**TRX1 Thioredoxin, Candida albicans**

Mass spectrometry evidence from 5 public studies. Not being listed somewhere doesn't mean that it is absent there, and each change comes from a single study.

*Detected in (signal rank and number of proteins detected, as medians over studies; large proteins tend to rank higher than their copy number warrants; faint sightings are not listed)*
cultured cells: rank 220 of 3600 (3 studies, 140 to 330)
bone marrow-derived macrophages (Mus musculus with Candida albicans): rank 1300 of 9300 (1 study)

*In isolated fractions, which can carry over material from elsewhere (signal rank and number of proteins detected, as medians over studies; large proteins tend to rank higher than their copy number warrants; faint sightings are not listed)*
cultured cells, mitochondria: rank 360 of 2000 (1 study)

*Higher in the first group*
60 min copper stress vs before copper, wild type, in Candida albicans cells: 1.6x (n=2)

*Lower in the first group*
Spider medium vs YNB minimal medium, in Candida albicans SC5314 cells: 4.6x (n=4)